Title: Bos taurus SEC24B – SEC24 homolog B, COPII coat complex component

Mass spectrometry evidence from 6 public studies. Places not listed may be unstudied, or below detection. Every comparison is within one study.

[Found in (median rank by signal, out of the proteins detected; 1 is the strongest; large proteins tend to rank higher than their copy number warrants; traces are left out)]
- granulosa cells; #1400 of 4100 (1 study)
- myoblasts; #1800 of 4800 (1 study)
- kidney; #2000 of 5200 (1 study)
- anterior pituitary; #2000 of 3800 (1 study)
- MDBK cells (Bos taurus with Caprine alphaherpesvirus 1); #2000 of 3100 (1 study)
- MDBK cells; #2000 of 3100 (1 study)

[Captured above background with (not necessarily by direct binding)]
- immunoprecipitates from bovine testis | anti-alpha4s pull-down vs OX8 control antibody pull-down | 13-fold (n=4)